Title: Rat liver metabolites on day 10 of lactation compared with nulliparous liver

During lactation the maternal rat liver remains enlarged and supports milk production. Liver from female rats on lactation day 10 was compared with liver from never-pregnant rats. Polar metabolites were measured by reversed-phase LC-MS in negative ion mode.

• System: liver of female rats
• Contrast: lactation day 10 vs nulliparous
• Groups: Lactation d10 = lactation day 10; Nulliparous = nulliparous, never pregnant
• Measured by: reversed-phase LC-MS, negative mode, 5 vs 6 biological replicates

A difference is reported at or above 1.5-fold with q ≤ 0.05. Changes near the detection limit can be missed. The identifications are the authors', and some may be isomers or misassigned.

Of 38 compounds tested, 7 were higher and 1 lower in “Lactation d10” than in “Nulliparous”.

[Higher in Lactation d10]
4-Pyridoxic acid: 2.2-fold; 6-Phosphogluconolactone: 2.1-fold; Glucose 6-phosphate: 1.8-fold; Erythrose 4-phosphate: 1.8-fold; Sedoheptulose 7-phosphate: 1.6-fold; 6-Phosphogluconic acid: 1.6-fold; Fructose 1,6-bisphosphate: 1.5-fold.

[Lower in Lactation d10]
Phosphoethanolamine: 1.5-fold.

Pentose phosphate pathway intermediates (6-phosphogluconolactone, 6-phosphogluconate, erythrose 4-phosphate, sedoheptulose 7-phosphate) and glucose 6-phosphate are higher during lactation. 4-Pyridoxic acid, the main vitamin B6 catabolite, is also higher.